# MCU2 – Calcium uniporter protein 2, mitochondrial in Arabidopsis thaliana

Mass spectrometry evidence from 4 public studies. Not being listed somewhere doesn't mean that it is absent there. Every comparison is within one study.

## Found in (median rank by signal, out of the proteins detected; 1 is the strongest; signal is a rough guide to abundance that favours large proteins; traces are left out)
whole plant | #3400 of 10000 (1 study)
root | #3800 of 6200 (2 studies, 2200 to 5400)

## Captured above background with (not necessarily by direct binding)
mRACE pull-down of MTF-labelled mitochondria vs wild-type negative control, root cultures — mRACE affinity purifications from Arabidopsis thaliana root cultures — 2.8× (n=3)